PALM2AKAP2, PALM2 and AKAP2 fusion in Macaca fascicularis

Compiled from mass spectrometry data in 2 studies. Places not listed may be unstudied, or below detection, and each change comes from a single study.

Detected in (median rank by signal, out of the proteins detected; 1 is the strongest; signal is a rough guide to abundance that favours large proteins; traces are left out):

• cerebral cortex [#1500 of 5300 (1 study)]
• spinal cord [#2500 of 5200 (1 study)]

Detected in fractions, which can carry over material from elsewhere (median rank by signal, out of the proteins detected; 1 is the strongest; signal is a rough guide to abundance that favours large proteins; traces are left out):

• cerebral cortex, synaptosomes [#1200 of 7900 (1 study)]